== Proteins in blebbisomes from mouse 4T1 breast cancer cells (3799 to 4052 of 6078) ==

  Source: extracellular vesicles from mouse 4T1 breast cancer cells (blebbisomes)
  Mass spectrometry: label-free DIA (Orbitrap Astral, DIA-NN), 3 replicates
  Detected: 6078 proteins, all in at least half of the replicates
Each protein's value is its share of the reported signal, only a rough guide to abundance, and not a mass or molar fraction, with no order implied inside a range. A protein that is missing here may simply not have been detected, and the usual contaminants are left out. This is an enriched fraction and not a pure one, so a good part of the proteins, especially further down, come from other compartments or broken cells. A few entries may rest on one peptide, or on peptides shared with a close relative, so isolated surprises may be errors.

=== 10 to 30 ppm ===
Aak1 [Q3UHJ0]: annotated in: cell membrane and membrane; Aass [Q99K67]: annotated in: mitochondrion; Abcb11 [Q9QY30]: annotated in: apical cell membrane and recycling endosome membrane; Ablim1 [Q8K4G5]: annotated in: cytoplasm and cytoskeleton; Acss3 [Q14DH7]: annotated in: mitochondrion; Adgre5 [Q9Z0M6]: annotated in: cell membrane and secreted; Adissp [Q9D1K7]: annotated in: secreted; Ahcyl2 [Q68FL4]: annotated in: cytoplasm and microsome; Aifm2 [Q8BUE4]: annotated in: lipid droplet and cell membrane; Ak5 [Q920P5]: annotated in: cytoplasm; Alas1 [Q8VC19]: annotated in: mitochondrion; Alyref [O08583]: annotated in: nucleus and cytoplasm; Anapc7 [Q9WVM3]: annotated in: cytoplasm and cytoskeleton; Ap4e1 [Q80V94]: annotated in: Golgi; Arhgdib [Q61599]: annotated in: cytoplasm and cytosol; Arl2bp [Q9D385]: annotated in: cytoplasm and mitochondrion; Armc1 [Q9D7A8]: annotated in: cytoplasm and mitochondrion; Armh3 [Q6PD19]: annotated in: Golgi and cytoplasm.
Asah2 [Q9JHE3]: annotated in: cell membrane and membrane raft; Atg5 [Q99J83]: annotated in: cytoplasm and preautophagosomal structure membrane; Axdnd1 [Q3UZ57]: annotated in: cytoplasm; B9d1 [Q9R1S0]: annotated in: cytoplasm and cytoskeleton; Bcl2 [P10417]: annotated in: mitochondrion and nucleus; Ca12 [Q8CI85]: annotated in: membrane and cell membrane; Cant1 [Q8VCF1]: annotated in: endoplasmic reticulum and Golgi; Capn7 [Q9R1S8]: annotated in: nucleus; Card9 [A2AIV8]: annotated in: cytoplasm; Ccdc6 [D3YZP9]: annotated in: cytoplasm and cytoskeleton; Cdk5rap3 [Q99LM2]: annotated in: endoplasmic reticulum and cytoplasm; Cdk7 [Q03147]: annotated in: nucleus and cytoplasm; Cgas [Q8C6L5]: annotated in: nucleus and chromosome; Chmp2b [Q8BJF9]: annotated in: cytoplasm and cytosol; Chmp4c [Q9D7F7]: annotated in: cytoplasm and cytosol; Chordc1 [Q9D1P4]; Chrnb1 [P09690]: annotated in: postsynaptic cell membrane and cell membrane; Ciao1 [Q99KN2]: annotated in: cytoplasm.
Cog7 [Q3UM29]: annotated in: Golgi; Col12a1 [Q60847]: annotated in: secreted and extracellular space; Commd9 [Q8K2Q0]: annotated in: nucleus and cytoplasmic vesicle; Cox10 [Q8CFY5]: annotated in: mitochondrion; Cpsf2 [O35218]: annotated in: nucleus; Cpsf7 [Q8BTV2]: annotated in: nucleus and cytoplasm; Crbn [Q8C7D2]: annotated in: cytoplasm and nucleus; Crlf2 [Q8CII9]: annotated in: cell membrane and secreted; Crot [Q9DC50]: annotated in: peroxisome; Cyp1b1 [Q64429]: annotated in: endoplasmic reticulum and microsome membrane; Ddx47 [Q9CWX9]: annotated in: nucleus and nucleolus; Dhx36 [Q8VHK9]: annotated in: nucleus and cytoplasm; Diaph3 [Q9Z207]: annotated in: cytoplasm and nucleus; Dis3l2 [Q8CI75]: annotated in: cytoplasm and p-body; Dkc1 [Q9ESX5]: annotated in: nucleus and nucleolus; Dlg2 [Q91XM9]: annotated in: cell membrane and postsynaptic density; Dnase1l1 [Q9D7J6]: annotated in: endoplasmic reticulum; Dpp9 [Q8BVG4]: annotated in: cytoplasm and cytosol.
Eefsec [Q9JHW4]: annotated in: cytoplasm and nucleus; Ehd3 [Q9QXY6]: annotated in: recycling endosome membrane and cell membrane; Emp2 [O88662]: annotated in: Golgi and cell membrane; Entr1 [A2AIW0]: annotated in: cytoplasm and early endosome; Erfe [Q6PGN1]: annotated in: secreted; Erlec1 [Q8VEH8]: annotated in: endoplasmic reticulum; Exosc7 [Q9D0M0]: annotated in: nucleus and nucleolus; Fam171a2 [A2A699]: annotated in: membrane; Fat3 [Q8BNA6]: annotated in: membrane; Fcho2 [Q3UQN2]: annotated in: membrane and clathrin-coated pit; Flrt3 [Q8BGT1]: annotated in: cell membrane and presynaptic cell membrane; Flvcr1 [B2RXV4]: annotated in: cell membrane and mitochondrion; Fnip1 [Q68FD7]: annotated in: lysosome and cytoplasm; Fyco1 [Q8VDC1]: annotated in: cytoplasmic vesicle and autophagosome; G3bp2 [P97379]: annotated in: cytoplasm and stress granule; Gale [Q8R059]; Galnt4 [O08832]: annotated in: Golgi; Gbe1 [Q9D6Y9].
Gfer [P56213]: annotated in: mitochondrion; Ggct [Q9D7X8]; Git1 [Q68FF6]: annotated in: cytoplasm and presynapse; Git2 [Q9JLQ2]; Gmpr2 [Q99L27]; Golm1 [Q91XA2]: annotated in: Golgi; Gpc4 [P51655]: annotated in: cell membrane and secreted; Gsk3a [Q2NL51]; Gtf2f2 [Q8R0A0]: annotated in: nucleus; Gtpbp4 [Q99ME9]: annotated in: nucleus and nucleolus; Gxylt1 [Q3UHH8]: annotated in: membrane; Hcfc1 [Q61191]: annotated in: nucleus and cytoplasm; Helz2 [E9QAM5]: annotated in: cytoplasm; Hikeshi [Q9DD02]: annotated in: cytoplasm and cytosol; Hmox1 [P14901]: annotated in: endoplasmic reticulum; Hnrnpa0 [Q9CX86]: annotated in: nucleus; Hnrnpul2 [Q00PI9]: annotated in: nucleus; Hsd11b1 [P50172]: annotated in: endoplasmic reticulum.
Ifih1 [Q8R5F7]: annotated in: cytoplasm and nucleus; Igsf9 [Q05BQ1]: annotated in: cell membrane and synapse; Il10rb [Q61190]: annotated in: membrane; Incenp [Q9WU62]: annotated in: chromosome and centromere; Irgq [Q8VIM9]: annotated in: lysosome and cytoplasmic vesicle; Itga1 [Q3V3R4]: annotated in: membrane; Itpa [Q9D892]: annotated in: cytoplasm; Kank2 [Q8BX02]: annotated in: cytoplasm and mitochondrion; Kbtbd4 [Q8R179]; Kcnab2 [P62482]: annotated in: cytoplasm and membrane; Kctd9 [Q80UN1]; Kif1c [O35071]: annotated in: cytoplasm and cytoskeleton; Kifbp [Q6ZPU9]: annotated in: cytoplasm and cytoskeleton; Kin [Q8K339]: annotated in: nucleus and cytoplasm; Klc2 [O88448]: annotated in: cytoplasm and cytoskeleton; Klhdc4 [Q921I2]; Lipa [Q9Z0M5]: annotated in: lysosome; Lrp6 [O88572]: annotated in: cell membrane and endoplasmic reticulum.
Macroh2a2 [Q8CCK0]: annotated in: nucleus and chromosome; Map4k5 [Q8BPM2]: annotated in: cytoplasm; Mdp1 [Q9D967]; Med16 [Q6PGF3]: annotated in: nucleus; Megf8 [P60882]: annotated in: membrane; Mettl16 [Q9CQG2]: annotated in: nucleus and cytoplasm; Mfn2 [Q80U63]: annotated in: mitochondrion; Mical3 [Q8CJ19]: annotated in: cytoplasm and cell cortex; Mien1 [Q9CQ86]: annotated in: cytoplasm and cytosol; Mocs1 [Q5RKZ7]; Mre11 [Q61216]: annotated in: nucleus and chromosome; Mrgpre [Q91ZB7]: annotated in: cell membrane; Mrps18a [Q99N85]: annotated in: mitochondrion; Mrps25 [Q9D125]: annotated in: mitochondrion; Naa30 [Q8CES0]: annotated in: cytoplasm and nucleus; Nckipsd [Q9ESJ4]: annotated in: nucleus; Nek9 [Q8K1R7]: annotated in: cytoplasm and nucleus; Nip7 [Q9CXK8]: annotated in: nucleus and nucleolus.
Nmd3 [Q99L48]: annotated in: cytoplasm and nucleus; Nmral1 [Q8K2T1]: annotated in: cytoplasm and perinuclear region; Nr3c1 [P06537]: annotated in: cytoplasm and nucleus; Ntmt1 [Q8R2U4]: annotated in: nucleus; Nuf2 [Q99P69]: annotated in: nucleus and chromosome; Nxf1 [Q99JX7]: annotated in: nucleus and nucleoplasm; Oma1 [Q9D8H7]: annotated in: mitochondrion; Pafah2 [Q8VDG7]: annotated in: cytoplasm and membrane; Parp12 [Q8BZ20]: annotated in: nucleus and Golgi; Pawr [Q925B0]: annotated in: cytoplasm and nucleus; Pcid2 [Q8BFV2]: annotated in: cytoplasm and nucleus; Pck1 [Q9Z2V4]: annotated in: cytoplasm and cytosol; Pcolce2 [Q8R4W6]: annotated in: secreted; Pds5b [Q4VA53]: annotated in: nucleus; Pea15 [Q62048]: annotated in: cytoplasm; Phactr4 [Q501J7]: annotated in: cytoplasm and cell projection; Phka1 [P18826]: annotated in: cell membrane; Phkb [Q7TSH2]: annotated in: cell membrane.
Pigq [Q9QYT7]: annotated in: membrane; Pik3c2a [Q61194]: annotated in: cell membrane and cytoplasmic vesicle; Pkp4 [Q68FH0]: annotated in: cell junction and desmosome; Plin2 [P43883]: annotated in: membrane and lipid droplet; Plpp3 [Q99JY8]: annotated in: cell membrane and basolateral cell membrane; Pls1 [Q3V0K9]: annotated in: cytoplasm and cell projection; Ppef2 [O35385]; Ppfia2 [Q8BSS9]: annotated in: cytoplasm and cell surface; Ppp4r3a [Q6P2K6]: annotated in: cytoplasm and cytoskeleton; Prkag2 [Q91WG5]; Prmt7 [Q922X9]: annotated in: cytoplasm and cytosol; Prrc2c [Q3TLH4]: annotated in: cytoplasm and stress granule; Ptpn14 [Q62130]: annotated in: cytoplasm and cytoskeleton; Pus3 [Q9JI38]: annotated in: nucleus; Pwp1 [Q99LL5]: annotated in: nucleus and nucleolus; Pwp2 [Q8BU03]: annotated in: nucleus and nucleolus; Pxk [Q8BX57]: annotated in: cytoplasm and cell membrane; Pycr1 [Q922W5]: annotated in: mitochondrion.
Qki [Q9QYS9]: annotated in: cytoplasm and nucleus; Qtrt2 [B8ZXI1]: annotated in: cytoplasm and mitochondrion; Rac3 [P60764]: annotated in: cytoplasm and endomembrane system; Rae1 [Q8C570]: annotated in: cytoplasm and nucleus; Ralgapa1 [Q6GYP7]: annotated in: cytoplasm and nucleus; Raly [Q64012]: annotated in: nucleus; Rapgef2 [Q8CHG7]: annotated in: cytoplasm and perinuclear region; Rassf1 [Q99MK9]: annotated in: cytoplasm and cytoskeleton; Rbms2 [Q8VC70]: annotated in: nucleus; Rcc1 [Q8VE37]: annotated in: nucleus and chromosome; Reep6 [Q9JM62]: annotated in: endoplasmic reticulum and cytoplasmic vesicle; Rfc3 [Q8R323]: annotated in: nucleus; Rfc4 [Q99J62]: annotated in: nucleus; Rfx1 [P48377]: annotated in: nucleus; Rhot2 [Q8JZN7]: annotated in: mitochondrion; Ripor1 [Q68FE6]: annotated in: cytoplasm and Golgi; Rmc1 [Q8VC42]: annotated in: lysosome and late endosome membrane; Rmdn1 [Q9DCV4]: annotated in: cytoplasm and cytoskeleton.
Rnf123 [Q5XPI3]: annotated in: cytoplasm; Rnf126 [Q91YL2]: annotated in: cytoplasm and nucleus; Rpap3 [Q9D706]; Rpl36a [P83882]: annotated in: cytoplasm; Rpp38 [Q80UU2]: annotated in: nucleus and nucleolus; Rrm2b [Q6PEE3]: annotated in: cytoplasm and nucleus; Sema4b [Q62179]: annotated in: membrane; Sf1 [Q64213]: annotated in: nucleus; Sf3a3 [Q9D554]: annotated in: nucleus; Shisa4 [Q8CA71]: annotated in: membrane; Shroom2 [A2ALU4]: annotated in: apical cell membrane and cell junction; Sigmar1 [O55242]: annotated in: nucleus and cytoplasmic vesicle; Sil1 [Q9EPK6]: annotated in: endoplasmic reticulum; Slc30a5 [Q8R4H9]: annotated in: Golgi and cytoplasmic vesicle; Slc39a1 [Q9QZ03]: annotated in: cell membrane and endoplasmic reticulum; Slc39a6 [Q8C145]: annotated in: cell membrane and cell projection; Smarcc2 [Q6PDG5]: annotated in: nucleus; Smchd1 [Q6P5D8]: annotated in: chromosome.
Smg5 [Q6ZPY2]: annotated in: cytoplasm and nucleus; Smo [P56726]: annotated in: cell membrane and cell projection; Smtn [Q921U8]: annotated in: cytoplasm and cytoskeleton; Smu1 [Q3UKJ7]: annotated in: cytoplasm and nucleus; Snap47 [Q8R570]: annotated in: endomembrane system and cytoplasm; Snapin [Q9Z266]: annotated in: membrane and cytoplasm; Snrnp40 [Q6PE01]: annotated in: nucleus; Snw1 [Q9CSN1]: annotated in: nucleus; Snx18 [Q91ZR2]: annotated in: endomembrane system and endosome membrane; Snx4 [Q91YJ2]: annotated in: early endosome and early endosome membrane; Snx8 [Q8CFD4]: annotated in: early endosome membrane; Sos1 [Q62245]; Spag7 [Q7TNE3]: annotated in: nucleus; Srgap2 [Q91Z67]: annotated in: cell membrane and cell projection; Srsf10 [Q9R0U0]: annotated in: nucleus; Srsf5 [O35326]: annotated in: nucleus; St7 [Q99M96]: annotated in: membrane; Ston1 [Q8CDJ8]: annotated in: cytoplasm and membrane.
Strn [O55106]: annotated in: cytoplasm and membrane; Sumf1 [Q8R0F3]: annotated in: endoplasmic reticulum; Tbc1d10a [P58802]: annotated in: cell projection and microvillus; Tbc1d10b [Q8BHL3]: annotated in: cytoplasm; Tbc1d13 [Q8R3D1]: annotated in: membrane and cytoplasm; Thada [A8C756]; Thoc5 [Q8BKT7]: annotated in: nucleus and cytoplasm; Tigit [P86176]: annotated in: cell membrane; Timp3 [P39876]: annotated in: secreted and extracellular space; Tmed3 [Q78IS1]: annotated in: endoplasmic reticulum and Golgi; Tmem179b [Q9CY24]: annotated in: membrane; Tmem184b [Q8BG09]: annotated in: membrane; Tnfaip3 [Q60769]: annotated in: cytoplasm and nucleus; Tomm20 [Q9DCC8]: annotated in: mitochondrion; Tor3a [Q9ER38]: annotated in: cytoplasm and endoplasmic reticulum; Tor4a [Q8BH02]: annotated in: membrane; Tpd52l1 [O54818]; Tradd [Q3U0V2]: annotated in: nucleus and cytoplasm.
Trappc11 [B2RXC1]: annotated in: Golgi; Trim32 [Q8CH72]: annotated in: cytoplasm; Trit1 [Q80UN9]: annotated in: mitochondrion and cytoplasm; Trmt2a [Q8BNV1]: annotated in: cytoplasm and cytosol; Trmt5 [Q9D0C4]: annotated in: mitochondrion and nucleus; Tsr1 [Q5SWD9]: annotated in: nucleus and nucleolus; Ttpal [Q9D3D0]; Ubash3b [Q8BGG7]: annotated in: cytoplasm and nucleus; Ube2j1 [Q9JJZ4]: annotated in: endoplasmic reticulum; Ube2r2 [Q6ZWZ2]; Ubl3 [Q9Z2M6]: annotated in: cell membrane; Usp32 [F8VPZ3]: annotated in: Golgi; Usp40 [Q8BWR4]; Utp4 [Q8R2N2]: annotated in: nucleus and nucleolus; Vps28 [Q9D1C8]: annotated in: cell membrane and late endosome membrane; Vps37a [Q8CHS8]: annotated in: late endosome membrane and nucleus; Vps53 [Q8CCB4]: annotated in: Golgi and endosome membrane; Washc2 [Q6PGL7]: annotated in: early endosome membrane and cell membrane.
Xrn2 [Q9DBR1]: annotated in: nucleus and nucleolus; Zdhhc5 [Q8VDZ4]: annotated in: cell membrane.